CLIC3 – Chloride intracellular channel protein, Macaca mulatta

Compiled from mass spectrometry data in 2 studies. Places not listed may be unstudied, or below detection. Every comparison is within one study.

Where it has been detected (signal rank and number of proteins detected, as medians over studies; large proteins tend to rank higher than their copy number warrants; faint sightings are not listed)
lung [no. 1000 of 6200 (1 study)]
skin of back [no. 2200 of 5300 (1 study)]
thyroid gland [no. 2400 of 5000 (1 study)]
facial skin [no. 2200 of 3400 (1 study)]

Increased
albumin-depleted amniotic fluid from pregnant rhesus macaques | gestation day 110 vs day 85 | 2.1× (n=7)

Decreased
albumin-depleted amniotic fluid from pregnant rhesus macaques | gestation day 135 vs day 110 | 1.6× (n=7)